# Trp-Tyr

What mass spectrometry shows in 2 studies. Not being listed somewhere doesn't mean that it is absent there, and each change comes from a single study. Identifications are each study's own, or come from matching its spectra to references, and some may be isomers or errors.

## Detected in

- cultured cells (Fusobacterium nucleatum)	1 study
- feces (microbial community with Homo sapiens)	1 study

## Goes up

- 48 h vs 6 h of growth in BHI-R medium, in anaerobic liquid cultures of Eggerthella lenta (cells and medium): 1.7× (n=3)
- 48 h vs 6 h of growth in CHG-R medium, in anaerobic liquid cultures of Eggerthella lenta (cells and medium): 2.2× (n=3)

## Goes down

- 48 h vs 6 h of growth in CHG medium, in anaerobic liquid cultures of Fusobacterium nucleatum (cells and medium): 1.5× (n=3)
- 48 h vs 6 h of growth in Mega medium, in anaerobic liquid cultures of Fusobacterium nucleatum (cells and medium): 2.8× (n=3)